Title: Patatin like phospholipase domain containing 6 (PNPLA6), Chlorocebus sabaeus [A0A0D9R7Y6]

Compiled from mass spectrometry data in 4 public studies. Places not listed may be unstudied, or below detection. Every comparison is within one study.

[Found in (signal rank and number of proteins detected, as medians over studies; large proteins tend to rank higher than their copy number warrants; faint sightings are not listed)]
Vero E6 cells: rank 2900 of 5100 (2 studies, 2600 to 3300)
Vero E6 cells (Chlorocebus sabaeus with Severe acute respiratory syndrome coronavirus 2): rank 2900 of 4400 (3 studies, 2100 to 3300)
COS-7 cells: rank 4600 of 7900 (1 study)